== GLYMA_20G089400 (Eukaryotic translation initiation factor 3 subunit M), Glycine max ==

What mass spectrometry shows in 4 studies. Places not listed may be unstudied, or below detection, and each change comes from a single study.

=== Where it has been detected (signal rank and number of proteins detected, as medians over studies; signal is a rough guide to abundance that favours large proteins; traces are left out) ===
- radicle — rank 800 of 3100 (1 study)
- leaf — rank 1000 of 4500 (2 studies, 880 to 1200)
- root — rank 1400 of 5500 (1 study)